**Mus musculus Fragile X messenger ribonucleoprotein 1 (Fmr1) (entries 1 to 165 of 330)**

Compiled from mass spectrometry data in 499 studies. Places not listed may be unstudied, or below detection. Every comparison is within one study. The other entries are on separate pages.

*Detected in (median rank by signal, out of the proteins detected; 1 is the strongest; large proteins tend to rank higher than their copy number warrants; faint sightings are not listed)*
* calvarial osteoblasts  no. 280 of 4800 (1 study)
* feces  no. 150 of 990 (1 study)
* synovial fluid cells  no. 520 of 3100 (1 study)
* tenocytes  no. 740 of 6200 (1 study)
* forebrain excitatory neurons  no. 640 of 4700 (1 study)
* skin fibroblasts  no. 700 of 5400 (1 study)
* activated CD4+ T cells  no. 750 of 4600 (2 studies, 730 to 780)
* KP-1 cells  no. 690 of 3600 (1 study)
* iKras PDAC cells  no. 840 of 5100 (1 study)
* mini-oocytes  no. 920 of 6000 (1 study)
* NSC-34 cells  no. 980 of 6300 (1 study)
* pancreatic cancer cells  no. 1100 of 7100 (1 study)
* embryo head  no. 1200 of 7400 (1 study)
* lung fibroblasts  no. 1200 of 7100 (1 study)
* Hepa 1-6 cells  no. 1200 of 7800 (1 study)
* activated splenocytes  no. 1000 of 5000 (1 study)
* bone marrow inflammatory monocytes  no. 1200 of 6700 (1 study)
* Th17 cells  no. 1100 of 6000 (1 study)
* embryonic fibroblasts  no. 1100 of 5500 (23 studies, middle half 860 to 1500)
* spermatogonia  no. 980 of 4600 (1 study)
* Ba/F3 cells  no. 1100 of 5700 (1 study)
* B16-F10 cells  no. 1300 of 7400 (1 study)
* cardiac endothelial cells  no. 710 of 2100 (1 study)
* MH22a cells  no. 1200 of 6300 (1 study)
* lung adenocarcinoma cells  no. 1100 of 5500 (1 study)
* cortical neurons (Mus musculus with West Nile virus)  no. 1100 of 4800 (1 study)
* primary myoblasts  no. 1100 of 5000 (2 studies, 720 to 1500)
* cortical neurons  no. 1200 of 5500 (7 studies, 990 to 2800)
* cortical astrocytes  no. 1300 of 6500 (1 study)
* B16 cells  no. 1200 of 5600 (1 study)
* colon epithelium (Mus musculus with Citrobacter rodentium)  no. 1300 of 6300 (1 study)
* hematopoietic progenitor cells  no. 1300 of 6600 (1 study)
* lymph node fibroblastic reticular cells  no. 890 of 2800 (1 study)
* KPK cells  no. 1000 of 3700 (1 study)
* small cell lung cancer cells  no. 1300 of 5700 (1 study)
* naive CD4+ T cells  no. 1100 of 4200 (2 studies, 880 to 1400)
* bone marrow pro/pre-B cells  no. 1100 of 4200 (1 study)
* NIH-3T3 cells  no. 1300 of 5300 (6 studies, 990 to 2300)
* C2C12 cells  no. 1500 of 7200 (1 study)
* Th2 cells  no. 1500 of 7200 (2 studies, 1500 to 1600)
* fibroblasts  no. 1400 of 6400 (2 studies, 1100 to 1800)
* LLC cells  no. 1400 of 5500 (1 study)
* neural stem cells  no. 1100 of 3700 (4 studies, 550 to 2200)
* C2C12 myoblasts  no. 780 of 1700 (1 study)
* RIL-175 cells  no. 820 of 1900 (1 study)
* dorsal root ganglion  no. 1500 of 6600 (2 studies, 1400 to 1700)
* LM3 cells  no. 1400 of 5800 (1 study)
* gonadal adipose tissue  no. 1600 of 6400 (1 study)
* pluripotent stem cells  no. 1700 of 7000 (1 study)
* Hoxb8-FL cells  no. 1000 of 2600 (1 study)
* posterior presomitic mesoderm  no. 1700 of 7400 (1 study)
* spinal cord neural stem cells  no. 1500 of 5400 (1 study)
* intestinal epithelial cells  no. 1700 of 7300 (1 study)
* blood progenitor cells  no. 1800 of 8300 (1 study)
* Pfa1 cells  no. 1300 of 4100 (1 study)
* type II pneumocytes  no. 820 of 1600 (1 study)
* somites  no. 1800 of 7500 (1 study)
* epididymal white adipose tissue  no. 1400 of 4800 (3 studies, 1100 to 1700)
* cortical projection neurons  no. 780 of 1400 (1 study)
* CLU177 cells  no. 1300 of 4100 (1 study)
* dentate gyrus  no. 1400 of 4700 (1 study)
* anterior presomitic mesoderm  no. 1800 of 7500 (1 study)
* neocortex  no. 1500 of 5100 (1 study)
* kidney medullary cells  no. 1400 of 4200 (1 study)
* bone marrow  no. 1700 of 6200 (3 studies, 1200 to 3100)
* primary neurons  no. 2100 of 9200 (1 study)
* lymph node T cells  no. 1800 of 7000 (1 study)
* mammary tumor cells  no. 1100 of 2700 (1 study)
* MEF cells  no. 1600 of 5100 (1 study)
* aorta  no. 1500 of 4400 (3 studies, 1400 to 3200)
* N9 microglia  no. 1800 of 6300 (1 study)
* head  no. 1700 of 5800 (1 study)
* cerebral microvessels  no. 1100 of 2300 (1 study)
* BV-2 cells  no. 1800 of 6200 (3 studies, 1200 to 2700)
* tail tendon  no. 1100 of 2300 (1 study)
* alveolar type 2 cells  no. 1400 of 3700 (1 study)
* subcutaneous adipose tissue  no. 2200 of 8700 (1 study)
* BMA3.1A7 cells  no. 1700 of 5500 (1 study)
* glomerulus  no. 1700 of 5100 (4 studies, 430 to 2500)
* gastruloids  no. 1700 of 5000 (1 study)
* AML12 cells  no. 1500 of 3900 (2 studies, 1100 to 1800)
* neural progenitor cells  no. 1600 of 4600 (2 studies, 910 to 2300)
* J774A.1 cells  no. 1800 of 5900 (1 study)
* embryonic stem cells  no. 1700 of 4900 (24 studies, middle half 1500 to 2100)
* AML cells  no. 1800 of 5600 (1 study)
* CD8+ T cells  no. 2000 of 6600 (12 studies, middle half 1600 to 2100)
* colon epithelial cells  no. 1700 of 4700 (5 studies, 1300 to 2800)
* lung tumor-derived cells  no. 1000 of 1800 (1 study)
* 3T3-L1 adipocytes  no. 1300 of 3000 (1 study)
* hematopoietic stem cells  no. 1700 of 4900 (2 studies, 820 to 2600)
* cerebellum  no. 1900 of 6300 (6 studies, 670 to 3200)
* CD4+ T cells  no. 2100 of 7100 (7 studies, 1000 to 2900)
* leukemia stem cells  no. 2000 of 6100 (2 studies, 1900 to 2000)
* cytotoxic T cells  no. 2000 of 6600 (5 studies, 1800 to 2400)
* ML-1 cells  no. 2100 of 7000 (1 study)
* lung tumor  no. 1800 of 5000 (2 studies, 1000 to 2600)
* hippocampal neurons  no. 2200 of 7300 (2 studies, 1900 to 2500)
* thalamus  no. 2400 of 8800 (1 study)
* spleen B cells  no. 2000 of 5900 (2 studies, 1700 to 2300)
* intestinal organoids  no. 1700 of 4600 (1 study)
* large intestine  no. 2200 of 7300 (1 study)
* neuroblastoma tumor  no. 2400 of 8200 (2 studies, 2200 to 2500)
* IMG microglial cells  no. 2300 of 7700 (2 studies, 1600 to 3100)
* Pfa1 embryonic fibroblasts  no. 1400 of 2800 (1 study)
* full-grown oocytes  no. 1700 of 3800 (2 studies, 1500 to 1800)
* gastric epithelial cells  no. 1800 of 4400 (1 study)
* T cells  no. 2100 of 6100 (3 studies, 1700 to 2600)
* RAW264.7 cells  no. 1900 of 5100 (4 studies, 730 to 3300)
* cancer-associated fibroblasts  no. 2000 of 5500 (1 study)
* mIMCD-3 cells  no. 1900 of 5100 (2 studies, 1300 to 2600)
* bone marrow monocytes  no. 1700 of 4100 (1 study)
* cardiac outflow tract  no. 2200 of 6200 (1 study)
* pericytes  no. 1900 of 5000 (1 study)
* oocytes  no. 1700 of 3600 (4 studies, 280 to 2000)
* ovary  no. 2300 of 6900 (2 studies, 1900 to 2700)
* Neuro-2a cells  no. 2400 of 7200 (2 studies, 2200 to 2600)
* bone marrow neutrophils  no. 1800 of 4000 (3 studies, 1500 to 1900)
* preCFU-E bone marrow progenitors  no. 1900 of 4400 (1 study)
* subcutaneous white adipose tissue  no. 2100 of 5900 (2 studies, 1700 to 2600)
* Hoxb8 progenitor cells  no. 1900 of 4800 (1 study)
* B cells  no. 2200 of 6000 (3 studies, 2100 to 2600)
* embryonic cerebral cortex  no. 2200 of 6200 (2 studies, 1100 to 3300)
* lung neutrophils  no. 1800 of 4000 (2 studies, 1600 to 2000)
* dentate gyrus granule cell layer  no. 1700 of 3700 (1 study)
* bEnd.3 cells  no. 2100 of 5300 (2 studies, 1900 to 2200)
* MPC3 cells  no. 1400 of 2500 (1 study)
* GT1-7 cells  no. 1700 of 3700 (1 study)
* γδT17 cells  no. 2200 of 6100 (1 study)
* gonadal white adipocytes  no. 2500 of 7600 (1 study)
* MutuDC cells  no. 2300 of 6400 (1 study)
* hippocampal CA pyramidal cell layer  no. 1800 of 3800 (1 study)
* CT26 cells  no. 1300 of 2100 (1 study)
* pre-B cells  no. 1600 of 3000 (2 studies, 1400 to 1800)
* kidney glomerulus  no. 2700 of 8800 (1 study)
* neural retina  no. 2300 of 6200 (2 studies, 2000 to 2600)
* cortical GFP-negative cells  no. 1800 of 3900 (2 studies, 1400 to 2300)
* E0771 cells  no. 2300 of 6000 (1 study)
* retina  no. 2200 of 5800 (7 studies, 1600 to 3100)
* bone marrow-derived macrophages  no. 2300 of 6200 (7 studies, 1900 to 3100)
* muscle stem cells  no. 2300 of 5900 (2 studies, 1400 to 3200)
* induced regulatory T cells  no. 1800 of 3800 (1 study)
* reticulocytes  no. 1300 of 1900 (1 study)
* visceral adipose tissue  no. 2400 of 6300 (2 studies, 2300 to 2400)
* forebrain  no. 2600 of 7600 (1 study)
* inhibitory forebrain neurons  no. 1800 of 3800 (1 study)
* cerebral cortex  no. 2100 of 5000 (13 studies, middle half 1700 to 2300)
* spinal cord macrophages  no. 2800 of 8400 (1 study)
* liver sinusoidal endothelial cells  no. 2500 of 6500 (1 study)
* fetal liver HSPCs  no. 1900 of 3800 (1 study)
* blastocyst  no. 2100 of 4400 (3 studies, 620 to 2300)
* immortalized bone marrow-derived macrophages  no. 2400 of 5700 (2 studies, 2000 to 2700)
* retinal progenitor cells  no. 2200 of 4700 (1 study)
* femur  no. 2500 of 6200 (1 study)
* CGR8 cells  no. 2400 of 6000 (1 study)
* pelvis  no. 2500 of 6100 (1 study)
* mixed forebrain culture  no. 1800 of 3300 (1 study)
* testis  no. 2600 of 6600 (6 studies, 1500 to 4200)
* Y1 cells  no. 1800 of 3400 (1 study)
* granulosa cells  no. 1800 of 3200 (1 study)
* round spermatids  no. 2300 of 5200 (1 study)
* olfactory bulb  no. 2300 of 5200 (2 studies, 1400 to 3200)
* preMegE bone marrow progenitors  no. 2100 of 4200 (1 study)
* lung  no. 2500 of 6300 (13 studies, middle half 1900 to 3200)
* back skin  no. 1900 of 3600 (1 study)
* lineage-negative bone marrow cells  no. 2000 of 4000 (1 study)